**Lauric acid**

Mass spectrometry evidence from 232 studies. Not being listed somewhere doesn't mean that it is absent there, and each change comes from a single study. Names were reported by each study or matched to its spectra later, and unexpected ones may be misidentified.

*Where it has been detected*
• blood plasma (Homo sapiens)  33 studies
• blood serum (Homo sapiens)  16 studies
• liver (Mus musculus)  15 studies
• blood serum (Mus musculus)  13 studies
• blood plasma (Mus musculus)  10 studies
• feces (Homo sapiens)  7 studies
• feces (Mus musculus)  5 studies
• kidney (Mus musculus)  5 studies
• bone marrow-derived macrophages (Mus musculus)  5 studies
• cultured cells (Escherichia coli)  4 studies
• cerebrospinal fluid (Homo sapiens)  4 studies
• blood (Homo sapiens)  4 studies
• heart (Mus musculus)  4 studies
• gastrocnemius muscle (Mus musculus)  3 studies
• skeletal muscle (Mus musculus)  3 studies
• cultured cells (Saccharomyces cerevisiae)  3 studies
• leaf (Arabidopsis thaliana)  2 studies
• head (Drosophila melanogaster)  2 studies
• cultured cells (Fusobacterium nucleatum)  2 studies
• liver (Homo sapiens)  2 studies
• induced neurons (Homo sapiens)  2 studies
• breast milk (Homo sapiens)  2 studies
• saliva (Homo sapiens)  2 studies
• A375 cells (Homo sapiens)  2 studies
• lung (Mus musculus)  2 studies
• NIH-3T3 cells (Mus musculus)  2 studies
• placenta (Mus musculus)  2 studies
• CD8+ T cells (Mus musculus)  2 studies
• hippocampus (Mus musculus)  2 studies
• colon (Mus musculus)  2 studies
• spleen (Mus musculus)  2 studies
• cecum (Mus musculus)  2 studies
• cecal contents (Mus musculus)  2 studies
• liver (Rattus norvegicus)  2 studies
• feces (microbial community with Homo sapiens)  2 studies
• cultured cells (Acinetobacter johnsonii)  1 study
• cultured cells (Acinetobacter radioresistens)  1 study
• eggs (Aedes albopictus)  1 study
• seedling shoots (Arabidopsis thaliana)  1 study
• inflorescence (Arabidopsis thaliana)  1 study
• root (Arabidopsis thaliana)  1 study
• cultured cells (Auxenochlorella protothecoides)  1 study
• blood serum (Bos indicus)  1 study
• skeletal muscle (Bos taurus)  1 study
• blood plasma (Bos taurus)  1 study
• uterine fluid (Bos taurus)  1 study
• cultured cells (Breviolum minutum)  1 study
• whole animal (Caenorhabditis elegans)  1 study
• whole larvae (Centroptilum triangulifer)  1 study
• cultured cells (Chlamydomonas reinhardtii)  1 study
• mother bulb (Corydalis yanhusuo)  1 study
• son bulb (Corydalis yanhusuo)  1 study
• larva (Danio rerio)  1 study
• whole body (Drosophila melanogaster)  1 study
• cultured cells (Eggerthella lenta)  1 study
• fruit (Eriobotrya japonica)  1 study
• latex (Hevea brasiliensis)  1 study
• pancreas (Homo sapiens)  1 study
• breast (Homo sapiens)  1 study
• MDA-MB-468 cells (Homo sapiens)  1 study
• keratinocytes (Homo sapiens)  1 study
• melanoma cells (Homo sapiens)  1 study
• sputum (Homo sapiens)  1 study
• pancreatic cyst fluid (Homo sapiens)  1 study
• BeWo cells (Homo sapiens)  1 study
• pluripotent stem cells (Homo sapiens)  1 study
• muscle (Homo sapiens)  1 study
• fibroblasts (Homo sapiens)  1 study
• platelets (Homo sapiens)  1 study
• jejunum lumen (Homo sapiens)  1 study
• intestinal lumen (Homo sapiens)  1 study
• stool (Homo sapiens)  1 study
• thyroid (Homo sapiens)  1 study
• hPSC-derived Schwann cells (Homo sapiens)  1 study
• UOK262 cells (Homo sapiens)  1 study
• amniotic fluid (Homo sapiens)  1 study
• colorectal cancer cells (Homo sapiens)  1 study
• CD8 CAR-T cells (Homo sapiens)  1 study
• JHOC-5 cells (Homo sapiens)  1 study
• U2OS cells (Homo sapiens)  1 study
• HEK293 cells (Homo sapiens)  1 study
• A375-VR cells (Homo sapiens)  1 study
• HEK293T cells (Homo sapiens)  1 study
• IMR-90 cells (Homo sapiens)  1 study
• red blood cells (Homo sapiens)  1 study
• clear cell renal cell carcinoma (Homo sapiens)  1 study
• kidney (Homo sapiens)  1 study
• MDA-MB-231 cells (Homo sapiens)  1 study
• PC-3 cells (Homo sapiens)  1 study
• liver (Macaca fascicularis)  1 study
• blood serum (Macaca fascicularis)  1 study
• hepatic portal vein serum (Macaca fascicularis)  1 study
• pupa (Megachile rotundata)  1 study
• cecal contents (Mesocricetus auratus)  1 study
• juvenile (Metacarcinus magister)  1 study
• blood plasma (Mirounga angustirostris)  1 study
• gut (Mus musculus)  1 study
• RAW264.7 cells (Mus musculus)  1 study
• bone marrow (Mus musculus)  1 study
• intestine (Mus musculus)  1 study
• glioblastoma neurospheres (Mus musculus)  1 study
• blood serum (Mus musculus with Pseudomonas aeruginosa)  1 study
• C2C12 myoblasts (Mus musculus)  1 study
• cecal contents (Mus musculus with Clostridium sporogenes)  1 study
• feces (Mus musculus with Clostridium sporogenes)  1 study
• urine (Mus musculus)  1 study
• soft tissue sarcoma (Mus musculus)  1 study
• cecal contents (Mus musculus with Bacteroides thetaiotaomicron with Clostridium sporogenes with Escherichia coli)  1 study
• cecal contents (Mus musculus with Bacteroides thetaiotaomicron with Clostridium sporogenes with Escherichia coli with Clostridioides difficile)  1 study
• cerebral cortex (Mus musculus)  1 study
• cerebellum (Mus musculus)  1 study
• hypothalamus (Mus musculus)  1 study
• medulla (Mus musculus)  1 study
• midbrain (Mus musculus)  1 study
• olfactory bulb (Mus musculus)  1 study
• pons (Mus musculus)  1 study
• thalamus (Mus musculus)  1 study
• basal ganglia (Mus musculus)  1 study
• brown adipose tissue (Mus musculus)  1 study
• red blood cells (Mus musculus)  1 study
• duodenum (Mus musculus)  1 study
• brain (Mus musculus)  1 study
• skeletal muscle (tibialis anterior) (Mus musculus)  1 study
• skeletal muscle (upper arm) (Mus musculus)  1 study
• 4T1 cells (Mus musculus)  1 study
• tumor-infiltrating neutrophils (Mus musculus)  1 study
• cecum (Mus musculus with microbial community)  1 study
• heart ventricle (Mus musculus)  1 study
• subcutaneous adipose tissue (Mus musculus)  1 study
• hypothalamus neurons (Mus musculus)  1 study
• blood CD8+ T cells (Mus musculus)  1 study
• spleen and lymph node CD8+ T cells (Mus musculus)  1 study
• peripheral blood mononuclear cells (Mus musculus)  1 study
• spleen macrophages (Mus musculus)  1 study
• liver macrophages (Mus musculus)  1 study
• fetal brain (Mus musculus)  1 study
• fetal heart (Mus musculus)  1 study
• fetal liver (Mus musculus)  1 study
• small intestine (Mus musculus)  1 study
• extraocular muscle (Mus musculus)  1 study
• quadriceps muscle (Mus musculus)  1 study
• CAR-T cells (Mus musculus)  1 study
• CD8 CAR-T cells (Mus musculus)  1 study
• cecal contents (Mus musculus with Tritrichomonas musculis)  1 study
• cecum (Mus musculus with Tritrichomonas musculis)  1 study
• blood serum (Mus musculus with Tritrichomonas musculis)  1 study
• feces (Mus musculus with Limosilactobacillus reuteri)  1 study
• bone marrow-derived macrophages (Mus musculus with Escherichia coli)  1 study
• MPNST cell lines (Mus musculus)  1 study
• 3T3-L1 cells (Mus musculus)  1 study
• skeletal muscle (Oryctolagus cuniculus)  1 study
• whole plant (Oryza sativa)  1 study
• leaf (Panicum maximum)  1 study
• cultured cells (Porphyromonas gingivalis)  1 study
• fruit (Prunus armeniaca)  1 study
• blood plasma (Rattus norvegicus)  1 study
• duodenum (Rattus norvegicus)  1 study
• ileum (Rattus norvegicus)  1 study
• amniotic fluid (Rattus norvegicus)  1 study
• heart (Rattus norvegicus)  1 study
• blood serum (Rattus norvegicus)  1 study
• esophageal epithelium (Rattus norvegicus)  1 study
• lung (Rattus norvegicus)  1 study
• cultured cells (Salmonella enterica)  1 study
• cultured cells (Streptococcus gordonii)  1 study
• cultured cells (Streptococcus mutans)  1 study
• cultured cells (Streptococcus oralis)  1 study
• cultured cells (Symbiodinium microadriaticum)  1 study
• blood plasma (Tamiasciurus hudsonicus)  1 study
• cultured cells (Toxoplasma gondii)  1 study
• tachyzoites (Toxoplasma gondii)  1 study
• cultured cells (Trypanosoma brucei brucei)  1 study
• wine (Vitis vinifera)  1 study
• anther (Zea mays)  1 study
• small intestine contents (microbial community with Mus musculus)  1 study
• cecal contents (microbial community with Mus musculus)  1 study
• feces (microbial community with Mus musculus)  1 study
• stool culture (microbial community)  1 study

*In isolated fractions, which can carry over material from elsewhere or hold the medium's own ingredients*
• skeletal muscle, mitochondrial matrix (Mus musculus)  2 studies
• skeletal muscle, extramitochondrial buffer (Mus musculus)  2 studies
• cultured cells, culture medium (Acinetobacter johnsonii)  1 study
• cultured cells, culture medium (Acinetobacter radioresistens)  1 study
• leaf, apoplastic fluid (Arabidopsis thaliana)  1 study
• cultured cells, culture medium (Escherichia coli)  1 study
• BeWo cells, culture medium (Homo sapiens)  1 study
• frontal cortex, extracellular vesicles (Homo sapiens)  1 study
• skeletal muscle, mitochondria (Mus musculus)  1 study
• HL-1 cells, culture medium (Mus musculus)  1 study
• reactor water, culture medium (microbial community)  1 study

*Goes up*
• mouse 3T3-L1 cells | Idh3b siRNA vs control siRNA, day 7 of differentiation | 1.8-fold (n=3)
• blood plasma of healthy adult volunteers | day 9 (after antibiotics and bowel purge) vs baseline, on enteral nutrition diet | 1.6-fold (n=10)
• serum of male student race-walking athletes | immediately after race walk vs before race walk | 2-fold (n=19)
• cells of Staphylococcus aureus hVISA strain MM66 | VISA mutant 2 vs parent strain MM66 | quantified only in VISA2 (n=3)
• cells of Staphylococcus aureus hVISA strain MM66 | VISA mutant 3 vs parent strain MM66 | quantified only in VISA3 (n=3)
• cultured bloodstream-form Trypanosoma brucei brucei strain 427 cells | MIPS15 (1 µM, 5 h) vs DMSO | 1.8-fold (n=4)
• anaerobic liquid cultures of Fusobacterium nucleatum (cells and medium) | 48 h vs 6 h of growth in Mega medium | 1.9-fold (n=3)
• stool of healthy adult volunteers | exclusive enteral nutrition diet vs omnivore diet | 4.5-fold (n=10)
• stool of healthy adult volunteers | vegan diet vs omnivore diet | 2.4-fold (n=8)
• feces of infants and young children | age 2 months vs birth | 7-fold (n=40)
• heads of adult Drosophila melanogaster flies | high-fat diet (cornmeal + 15% coconut oil) vs non-fat cornmeal diet | 3.4-fold (n=24)
• thioglycollate-elicited peritoneal macrophages of male mice | high cholesterol/high fat diet vs normal diet, both wild type | 2.6-fold (n=9)
• thioglycollate-elicited peritoneal macrophages of male mice | high cholesterol/high fat diet vs normal diet, both Ldlr knockout | 5.8-fold (n=9)
• thioglycollate-elicited peritoneal macrophages of male mice | Ldlr knockout vs wild type, both on high cholesterol/high fat diet | 1.7-fold (n=9)
• lower small intestine contents of adult C57BL/6 mice | streptomycin treatment vs untreated | 2.4-fold (n=4)

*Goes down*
• mouse 3T3-L1 cells | day 7 of differentiation vs day 0, control siRNA | 2.8-fold (n=3)
• EDTA blood samples from adolescents | 270 min into clamp vs baseline, in controls | 2.8-fold (n=6)
• EDTA blood samples from adolescents | 270 min into clamp vs baseline, in PCOS | 2.4-fold (n=18)
• EDTA blood samples from adolescents | 120 min after oral glucose load vs fasting, in PCOS | 2.1-fold (n=13)
• plasma of mice | acarbose vs control | 1.8-fold (n=13)
• Saccharomyces cerevisiae cells grown in YPAD medium | rapamycin vs DMSO, wild-type | 1.5-fold (n=4)
• Saccharomyces cerevisiae cells grown in YPAD medium | rapamycin vs DMSO, gem1 knockout | 2.1-fold (n=4)
• Saccharomyces cerevisiae cells grown in synthetic complete medium | GSH1 deletion vs wild type | 1.9-fold (n=5)
• feces of adult C57BL/6 mice | specific-pathogen-free microbiota vs germ-free | 1.6-fold (n=6)
• human JHOC5 ovarian cancer cells with doxycycline-inducible FDX2 knockout | FDX2 loss (doxycycline withdrawal for 5 days) vs FDX2 expressed (with doxycycline) | 1.7-fold (n=4)
• liver of adult male C57BL/6J mice | CDAHFD for 8 weeks vs standard chow diet | 2-fold (n=6)
• liver of male C57BL/6N mice | Plenish high-oleic soybean oil high-fat diet vs coconut oil high-fat diet | 2.3-fold (n=8)
• donated human platelet concentrates in plasma | 4 °C with agitation vs 22 °C with agitation, day 14 of storage | 1.5-fold (n=8)

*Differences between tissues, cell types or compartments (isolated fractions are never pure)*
• Corydalis yanhusuo | son bulb vs mother bulb, expansion period | 1.6-fold higher (n=3)